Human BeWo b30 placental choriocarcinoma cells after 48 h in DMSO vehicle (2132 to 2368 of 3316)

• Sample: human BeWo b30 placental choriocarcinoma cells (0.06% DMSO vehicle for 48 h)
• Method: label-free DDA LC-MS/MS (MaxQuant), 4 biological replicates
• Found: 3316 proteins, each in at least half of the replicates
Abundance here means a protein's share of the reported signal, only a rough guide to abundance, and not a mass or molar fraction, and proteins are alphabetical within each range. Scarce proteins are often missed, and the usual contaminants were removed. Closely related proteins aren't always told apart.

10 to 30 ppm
• Golgi resident protein GCP60 (ACBD3) [Q9H3P7]
• Acyl-coenzyme A thioesterase 13 (ACOT13) [Q9NPJ3]
• Actin, alpha skeletal muscle (ACTA1) [P68133]
• Alpha-centractin (ACTR1A) [P61163]
• Acylphosphatase-1 (ACYP1) [P07311]
• Disintegrin and metalloproteinase domain-containing protein 17 (ADAM17) [P78536]
• Adhesion G protein-coupled receptor E5 (ADGRE5) [P48960]
• Alcohol dehydrogenase class-3 (ADH5) [P11766]
• Agrin (AGRN) [O00468]
• A-kinase anchor protein 1, mitochondrial (AKAP1) [Q92667]
• A-kinase anchor protein 13 (AKAP13) [Q12802]
• Alkaline phosphatase, germ cell type (ALPG) [P10696]
• Anaphase-promoting complex subunit 16 (ANAPC16) [Q96DE5]
• Ankyrin repeat domain-containing protein 17 (ANKRD17) [O75179]
• tRNA endonuclease ANKZF1 (ANKZF1) [Q9H8Y5]
• AP-1 complex subunit beta-1 (AP1B1) [Q10567]
• Apolipoprotein E (APOE) [P02649]
• Arfaptin-2 (ARFIP2) [P53365]
• Rho GTPase-activating protein 18 (ARHGAP18) [Q8N392]
• Rho guanine nucleotide exchange factor 5 (ARHGEF5) [Q12774]
• Cyclic AMP-dependent transcription factor ATF-6 alpha (ATF6) [P18850]
• Potassium-transporting ATPase alpha chain 2 (ATP12A) [P54707]
• Sodium/potassium-transporting ATPase subunit beta-1 (ATP1B1) [P05026]
• V-type proton ATPase subunit B, brain isoform (ATP6V1B2) [P21281]
• Transcriptional regulator ATRX (ATRX) [P46100]
• Axin-1 (AXIN1) [O15169]
• Bcl2-associated agonist of cell death (BAD) [Q92934]
• BAG family molecular chaperone regulator 1 (BAG1) [Q99933]
• Bromodomain adjacent to zinc finger domain protein 1A (BAZ1A) [Q9NRL2]
• Breast cancer anti-estrogen resistance protein 1 (BCAR1) [P56945]
• Biogenesis of lysosome-related organelles complex 1 subunit 1 (BLOC1S1) [P78537]
• Bromodomain-containing protein 8 (BRD8) [Q9H0E9]
• Protein BUD31 homolog (BUD31) [P41223]
• eIF5-mimic protein 1 (BZW2) [Q9Y6E2]
• Uncharacterized protein C1orf122 (C1orf122) [Q6ZSJ8]
• Calmodulin-regulated spectrin-associated protein 1 (CAMSAP1) [Q5T5Y3]
• F-actin-capping protein subunit alpha-2 (CAPZA2) [P47755]
• F-actin-uncapping protein LRRC16A (CARMIL1) [Q5VZK9]
• Caspase-3 (CASP3) [P42574]
• Cyclin-T1 (CCNT1) [O60563]
• CDK5 regulatory subunit-associated protein 2 (CDK5RAP2) [Q96SN8]
• Centrosomal protein of 131 kDa (CEP131) [Q9UPN4]
• Centrosomal protein of 170 kDa protein B (CEP170B) [Q9Y4F5]
• Centrosomal protein of 290 kDa (CEP290) [O15078]
• Cilia- and flagella-associated protein 43 (CFAP43) [Q8NDM7]
• Chromatin assembly factor 1 subunit A (CHAF1A) [Q13111]
• CLIP-associating protein 2 (CLASP2) [O75122]
• Cytochrome c oxidase assembly factor 3 homolog, mitochondrial (COA3) [Q9Y2R0]
• COMM domain-containing protein 2 (COMMD2) [Q86X83]
• Coronin-1B (CORO1B) [Q9BR76]
• Carboxypeptidase D (CPD) [O75976]
• Cytokine receptor-like factor 3 (CRLF3) [Q8IUI8]
• Alpha-crystallin B chain (CRYAB) [P02511]
• Beta/gamma crystallin domain-containing protein 2 (CRYBG2) [Q8N1P7]
• Cleavage stimulation factor subunit 1 (CSTF1) [Q05048]
• C-terminal-binding protein 1 (CTBP1) [Q13363]
• Homeobox protein cut-like 1 (CUX1) [P39880]
• Coxsackievirus and adenovirus receptor (CXADR) [P78310]
• NADH-cytochrome b5 reductase 2 (CYB5R2) [Q6BCY4]
• NADH-cytochrome b5 reductase 3 (CYB5R3) [P00387]
• Lipoamide acyltransferase component of branched-chain alpha-keto acid dehydrogenase complex, mitochondrial (DBT) [P11182]
• DNA damage-binding protein 1 (DDB1) [Q16531]
• ATP-dependent RNA helicase DDX19A (DDX19A) [Q9NUU7]
• Homeobox protein DLX-3 (DLX3) [O60479]
• Protein kintoun (DNAAF2) [Q9NVR5]
• Deoxynucleotidyltransferase terminal-interacting protein 1 (DNTTIP1) [Q9H147]
• Dual specificity protein phosphatase 12 (DUSP12) [Q9UNI6]
• EH domain-binding protein 1 (EHBP1) [Q8NDI1]
• EH domain-containing protein 4 (EHD4) [Q9H223]
• Translation initiation factor eIF2B subunit gamma (EIF2B3) [Q9NR50]
• Eukaryotic translation initiation factor 4E-binding protein 1 (EIF4EBP1) [Q13541]
• ER membrane protein complex subunit 2 (EMC2) [Q15006]
• Erlin-1 (ERLIN1) [O75477]
• Oxaloacetate tautomerase FAHD1, mitochondrial (FAHD1) [Q6P587]
• Protein FAM83B (FAM83B) [Q5T0W9]
• Fibulin-1 (FBLN1) [P23142]
• Choline/ethanolamine transporter FLVCR1 (FLVCR1) [Q9Y5Y0]
• FYN-binding protein 1 (FYB1) [O15117]
• Trans-acting T-cell-specific transcription factor GATA-3 (GATA3) [P23771]
• Gem-associated protein 2 (GEMIN2) [O14893]
• ADP-ribosylation factor-binding protein GGA1 (GGA1) [Q9UJY5]
• ADP-ribosylation factor-binding protein GGA3 (GGA3) [Q9NZ52]
• Geminin (GMNN) [O75496]
• Guanine nucleotide-binding protein G(s) subunit alpha isoforms short (GNAS) [P63092]
• Nucleolar GTP-binding protein 2 (GNL2) [Q13823]
• Golgin subfamily A member 7 (GOLGA7) [Q7Z5G4]
• G patch domain-containing protein 11 (GPATCH11) [Q8N954]
• Eukaryotic peptide chain release factor GTP-binding subunit ERF3A (GSPT1) [P15170]
• Transcription initiation factor IIA subunit 1 (GTF2A1) [P52655]
• General transcription factor IIE subunit 1 (GTF2E1) [P29083]
• Glycogenin-1 (GYG1) [P46976]
• Histone H1.2 (H1-2) [P16403]
• Holocytochrome c-type synthase (HCCS) [P53701]
• Protein Hikeshi (HIKESHI) [Q53FT3]
• Hexokinase-2 (HK2) [P52789]
• HLA class I histocompatibility antigen, alpha chain G (HLA-G) [P17693]
• High mobility group nucleosome-binding domain-containing protein 5 (HMGN5) [P82970]
• Protein Hook homolog 2 (HOOK2) [Q96ED9]
• Histone PARylation factor 1 (HPF1) [Q9NWY4]
• Heat shock 70 kDa protein 13 (HSPA13) [P48723]
• Heat shock 70 kDa protein 4L (HSPA4L) [O95757]
• Isthmin-2 (ISM2) [Q6H9L7]
• Integrin beta-5 (ITGB5) [P18084]
• Kinesin-like protein KIF20A (KIF20A) [O95235]
• Kinesin-like protein KIFC1 (KIFC1) [Q9BW19]
• Kinesin light chain 2 (KLC2) [Q9H0B6]
• La-related protein 7 (LARP7) [Q4G0J3]
• Leucine--tRNA ligase, cytoplasmic (LARS1) [Q9P2J5]
• Microtubule-actin cross-linking factor 1, isoforms 1/2/3/4/5 (MACF1) [Q9UPN3]
• Mastermind-like protein 1 (MAML1) [Q92585]
• Microtubule-associated protein 1S (MAP1S) [Q66K74]
• S-adenosylmethionine synthase isoform type-2 (MAT2A) [P31153]
• Malignant T-cell-amplified sequence 1 (MCTS1) [Q9ULC4]
• Mediator of RNA polymerase II transcription subunit 30 (MED30) [Q96HR3]
• Methylated-DNA--protein-cysteine methyltransferase (MGMT) [P16455]
• Protein MIS12 homolog (MIS12) [Q9H081]
• Myeloid leukemia factor 2 (MLF2) [Q15773]
• MAGUK p55 subfamily member 7 (MPP7) [Q5T2T1]
• Large ribosomal subunit protein bL28m (MRPL28) [Q13084]
• Large ribosomal subunit protein bL9m (MRPL9) [Q9BYD2]
• Small ribosomal subunit protein uS14m (MRPS14) [O60783]
• Small ribosomal subunit protein bS18m (MRPS18C) [Q9Y3D5]
• Monofunctional C1-tetrahydrofolate synthase, mitochondrial (MTHFD1L) [Q6UB35]
• Unconventional myosin-Ie (MYO1E) [Q12965]
• NBPF family member NBPF8 (NBPF8) [Q3BBV2]
• Nuclear receptor coactivator 5 (NCOA5) [Q9HCD5]
• Nuclear receptor corepressor 1 (NCOR1) [O75376]
• Protein NDRG3 (NDRG3) [Q9UGV2]
• NADH dehydrogenase [ubiquinone] 1 alpha subcomplex subunit 12 (NDUFA12) [Q9UI09]
• NADH dehydrogenase [ubiquinone] 1 alpha subcomplex assembly factor 3 (NDUFAF3) [Q9BU61]
• NADH dehydrogenase [ubiquinone] 1 beta subcomplex subunit 11, mitochondrial (NDUFB11) [Q9NX14]
• NADH dehydrogenase [ubiquinone] 1 beta subcomplex subunit 8, mitochondrial (NDUFB8) [O95169]
• Protein NEDD1 (NEDD1) [Q8NHV4]
• Cysteine desulfurase (NFS1) [Q9Y697]
• Nuclear transcription factor Y subunit gamma (NFYC) [Q13952]
• NHS-like protein 1 (NHSL1) [Q5SYE7]
• Nipped-B-like protein (NIPBL) [Q6KC79]
• Protein NipSnap homolog 2 (NIPSNAP2) [O75323]
• NK-tumor recognition protein (NKTR) [P30414]
• RNA-binding protein NOB1 (NOB1) [Q9ULX3]
• Nuclear respiratory factor 1 (NRF1) [Q16656]
• Non-structural maintenance of chromosomes element 1 homolog (NSMCE1) [Q8WV22]
• Nuclear pore complex protein Nup205 (NUP205) [Q92621]
• Dynamin-like GTPase OPA1, mitochondrial (OPA1) [O60313]
• Optineurin (OPTN) [Q96CV9]
• Oxysterol-binding protein-related protein 9 (OSBPL9) [Q96SU4]
• Bifunctional 3'-phosphoadenosine 5'-phosphosulfate synthase 1 (PAPSS1) [O43252]
• Protein polybromo-1 (PBRM1) [Q86U86]
• Myomegalin (PDE4DIP) [Q5VU43]
• Protein disulfide-isomerase A5 (PDIA5) [Q14554]
• Phosphatase and actin regulator 4 (PHACTR4) [Q8IZ21]
• Lysine-specific demethylase PHF2 (PHF2) [O75151]
• Plectin (PLEC) [Q15149]
• DNA polymerase delta subunit 3 (POLD3) [Q15054]
• DNA-directed RNA polymerase II subunit RPB1 (POLR2A) [P24928]
• DNA-directed RNA polymerase II subunit GRINL1A, isoforms 4/5 (POLR2M) [Q6EEV4]
• Amidophosphoribosyltransferase (PPAT) [Q06203]
• Liprin-beta-2 (PPFIBP2) [Q8ND30]
• Protein phosphatase 1A (PPM1A) [P35813]
• Serine/threonine-protein phosphatase PP1-alpha catalytic subunit (PPP1CA) [P62136]
• Serine/threonine-protein phosphatase PP1-beta catalytic subunit (PPP1CB) [P62140]
• Protein phosphatase 1 regulatory subunit 12C (PPP1R12C) [Q9BZL4]
• Serine/threonine-protein phosphatase 2A catalytic subunit alpha isoform (PPP2CA) [P67775]
• Pre-mRNA-splicing factor 18 (PRPF18) [Q99633]
• 26S proteasome non-ATPase regulatory subunit 6 (PSMD6) [Q15008]
• Pseudouridylate synthase 7 homolog (PUS7) [Q96PZ0]
• Pygopus homolog 2 (PYGO2) [Q9BRQ0]
• Glutamine--tRNA ligase (QARS1) [P47897]
• Ras-related protein Rab-23 (RAB23) [Q9ULC3]
• Double-strand-break repair protein rad21 homolog (RAD21) [O60216]
• Pre-mRNA-splicing factor RBM22 (RBM22) [Q9NW64]
• Receptor expression-enhancing protein 5 (REEP5) [Q00765]
• 2-iminobutanoate/2-iminopropanoate deaminase (RIDA) [P52758]
• Ribonuclease H2 subunit A (RNASEH2A) [O75792]
• E3 ubiquitin-protein ligase RNF126 (RNF126) [Q9BV68]
• Large ribosomal subunit protein eL14 (RPL14) [P50914]
• Large ribosomal subunit protein eL36 (RPL36) [Q9Y3U8]
• Small ribosomal subunit protein eS27 (RPS27) [P42677]
• Ribosomal protein eS27-like (RPS27L) [Q71UM5]
• Ras-related protein R-Ras2 (RRAS2) [P62070]
• RuvB-like 2 (RUVBL2) [Q9Y230]
• Protein SAAL1 (SAAL1) [Q96ER3]
• Sal-like protein 4 (SALL4) [Q9UJQ4]
• Serine--tRNA ligase, mitochondrial (SARS2) [Q9NP81]
• Splicing factor, arginine/serine-rich 19 (SCAF1) [Q9H7N4]
• Secretory carrier-associated membrane protein 1 (SCAMP1) [O15126]
• Secretory carrier-associated membrane protein 3 (SCAMP3) [O14828]
• Sodium channel protein type 9 subunit alpha (SCN9A) [Q15858]
• Syndecan-4 (SDC4) [P31431]
• Selenoprotein M (SELENOM) [Q8WWX9]
• Leukocyte elastase inhibitor (SERPINB1) [P30740]
• Sodium/hydrogen exchanger 1 (SLC9A1) [P19634]
• Pre-mRNA-splicing factor SLU7 (SLU7) [O95391]
• SNARE-associated protein Snapin (SNAPIN) [O95295]
• Vacuolar-sorting protein SNF8 (SNF8) [Q96H20]
• U5 small nuclear ribonucleoprotein 40 kDa protein (SNRNP40) [Q96DI7]
• Sorting nexin-9 (SNX9) [Q9Y5X1]
• Sterol O-acyltransferase 1 (SOAT1) [P35610]
• SPARC (SPARC) [P09486]
• Kunitz-type protease inhibitor 2 (SPINT2) [O43291]
• Spectrin beta chain, non-erythrocytic 2 (SPTBN2) [O15020]
• Protein SPT2 homolog (SPTY2D1) [Q68D10]
• Double-stranded RNA-binding protein Staufen homolog 2 (STAU2) [Q9NUL3]
• Striatin-3 (STRN3) [Q13033]
• TGF-beta-activated kinase 1 and MAP3K7-binding protein 2 (TAB2) [Q9NYJ8]
• Transcription initiation factor TFIID subunit 7 (TAF7) [Q15545]
• Tapasin (TAPBP) [O15533]
• Protein TASOR 2 (TASOR2) [Q5VWN6]
• Tubulin-specific chaperone C (TBCC) [Q15814]
• Transmembrane emp24 domain-containing protein 1 (TMED1) [Q13445]
• Transmembrane protein 132D (TMEM132D) [Q14C87]
• Taperin (TPRN) [Q4KMQ1]
• Transcription intermediary factor 1-alpha (TRIM24) [O15164]
• E3 ubiquitin-protein ligase TRIM71 (TRIM71) [Q2Q1W2]
• Activating signal cointegrator 1 (TRIP4) [Q15650]
• CCA tRNA nucleotidyltransferase 1, mitochondrial (TRNT1) [Q96Q11]
• Elongation factor Ts, mitochondrial (TSFM) [P43897]
• Pre-rRNA-processing protein TSR2 homolog (TSR2) [Q969E8]
• U5 small nuclear ribonucleoprotein TSSC4 (TSSC4) [Q9Y5U2]
• Tetratricopeptide repeat protein 4 (TTC4) [O95801]
• Ubiquitin-like modifier-activating enzyme 5 (UBA5) [Q9GZZ9]
• UBE2E1 [Y-FGCZCont00056]
• Ubiquitin-conjugating enzyme E2 variant 2 (UBE2V2) [Q15819]
• Ubiquitin-conjugating enzyme E2 Z (UBE2Z) [Q9H832]
• Ubiquitin-like protein 5 (UBL5) [Q9BZL1]
• Something about silencing protein 10 (UTP3) [Q9NQZ2]
• Valine--tRNA ligase (VARS1) [P26640]
• Vacuolar protein sorting-associated protein 35 (VPS35) [Q96QK1]
• Vacuolar protein sorting-associated protein 72 homolog (VPS72) [Q15906]
• Wings apart-like protein homolog (WAPL) [Q7Z5K2]
• WASH complex subunit 3 (WASHC3) [Q9Y3C0]
• WW domain-binding protein 4 (WBP4) [O75554]
• Ribosome biogenesis protein WDR12 (WDR12) [Q9GZL7]
• AN1-type zinc finger protein 1 (ZFAND1) [Q8TCF1]
• Zinc finger CCCH-type with G patch domain-containing protein (ZGPAT) [Q8N5A5]
• Zinc finger protein 148 (ZNF148) [Q9UQR1]
• Zinc finger protein 318 (ZNF318) [Q5VUA4]